## Arabidopsis thaliana WAK1 (Wall-associated receptor kinase 1)

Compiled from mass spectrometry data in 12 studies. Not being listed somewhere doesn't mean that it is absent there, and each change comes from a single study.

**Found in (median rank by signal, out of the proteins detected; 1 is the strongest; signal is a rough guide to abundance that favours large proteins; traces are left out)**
* whole plant — rank 2600 of 4600 (3 studies, 1900 to 4300)

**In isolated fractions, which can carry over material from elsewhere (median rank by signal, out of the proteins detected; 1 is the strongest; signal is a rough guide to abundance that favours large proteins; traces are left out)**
* chloroplasts — rank 190 of 3700 (1 study)
* leaf, membranes — rank 490 of 2600 (1 study)

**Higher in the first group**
* combined high light and chilling stress (72 h) vs control conditions, in Col-0, in rosette leaves of Arabidopsis thaliana Col-0 plants: quantified only in Col-0 stress (n=3)
* pNHP1 line vs wild type, in leaves of 28-day-old Arabidopsis thaliana plants: 3.7-fold (n=3)
* pNHP2 line vs wild type, in leaves of 28-day-old Arabidopsis thaliana plants: 4-fold (n=3)
* snap33-1 mutant vs wild type, in 12-day-old Arabidopsis thaliana seedlings: 5.5-fold (n=3)
* nitrogen starvation vs control with nitrogen, in atg7 knockout, in Arabidopsis thaliana plants: quantified only in atg7 N starvation (n=4)

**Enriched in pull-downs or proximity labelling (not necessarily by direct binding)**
* EDS1-YFP pull-down vs TRB1-GFP pull-down, in anti-GFP pull-downs from nuclei-enriched leaf fractions of Arabidopsis thaliana plants infiltrated with Pseudomonas syringae pv. tomato DC3000 avrRps4: 3.4-fold (n=4)
* YFP-RH3 pull-down vs untransformed control, Pst DC3000 hrcC- inoculated, in anti-GFP pull-downs from leaves of adult Arabidopsis thaliana plants inoculated with Pseudomonas syringae pv. tomato DC3000 hrcC-: 3.3-fold (n=3)
* mRACE pull-down of MTF-labelled mitochondria vs wild-type negative control, seedlings, in mRACE affinity purifications from seedlings of Arabidopsis thaliana: 2.4-fold (n=4)